Title: prpf6 (Pre-mRNA-processing factor 6), Danio rerio [A0A2R8PWG5]

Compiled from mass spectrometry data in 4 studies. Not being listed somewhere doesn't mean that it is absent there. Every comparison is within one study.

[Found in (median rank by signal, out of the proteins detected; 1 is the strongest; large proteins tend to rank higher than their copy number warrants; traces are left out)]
PAC2 cells: rank 1500 of 6400 (1 study)
liver: rank 1600 of 5200 (1 study)
embryo: rank 1700 of 3800 (1 study)
larval trunk: rank 2900 of 5700 (1 study)